Title: Glycine max Clp R domain-containing protein (LOC100782242) [I1JU82]

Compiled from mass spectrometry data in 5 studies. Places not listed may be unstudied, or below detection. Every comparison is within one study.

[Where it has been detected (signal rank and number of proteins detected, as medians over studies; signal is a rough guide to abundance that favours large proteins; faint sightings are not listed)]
• alternative protein food	no. 1600 of 4300 (1 study)
• radicle	no. 1700 of 3100 (1 study)
• seed	no. 2400 of 3500 (1 study)
• leaf	no. 4800 of 7200 (1 study)

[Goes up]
• roots including hypocotyl of 4-day-old soybean seedlings, cultivar Enrei; flooding (2 days) vs non-flooded, in wild type: 1.6x (n=3)